**Hydroxycarboxylic acid receptor 2 (HCAR2) in Homo sapiens**

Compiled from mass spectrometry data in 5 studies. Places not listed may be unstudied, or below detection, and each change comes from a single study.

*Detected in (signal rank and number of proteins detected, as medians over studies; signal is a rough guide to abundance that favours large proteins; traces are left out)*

HaCaT cells (Homo sapiens with Human alphaherpesvirus 1) [#3800 of 6600 (1 study)]
HaCaT cells [#4400 of 6600 (3 studies, 2300 to 5800)]

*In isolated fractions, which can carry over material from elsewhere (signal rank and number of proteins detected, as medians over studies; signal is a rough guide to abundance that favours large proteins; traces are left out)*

HaCaT cells, cell surface [#270 of 1100 (1 study)]

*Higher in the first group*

rosiglitazone vs DMSO (4 days) [in vitro differentiated human SGBS adipocytes]: 1.9× (n=4)
10 µM TBBPS vs DMSO (4 days) [in vitro differentiated human SGBS adipocytes]: 2.1× (n=4)
rosiglitazone vs DMSO (8 days) [in vitro differentiated human SGBS adipocytes]: 2.8× (n=3)
10 µM TBBPS vs DMSO (8 days) [in vitro differentiated human SGBS adipocytes]: 2.5× (n=4)

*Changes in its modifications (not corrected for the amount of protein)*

S326 phosphorylation (Q8TDS4): 10% serum (10 min) vs untreated [human HaCaT cells]: 44× higher (n=4)
Y357 phosphorylation (Q8TDS4): 10% serum (10 min) vs untreated [human HaCaT cells]: 8.7× higher (n=4)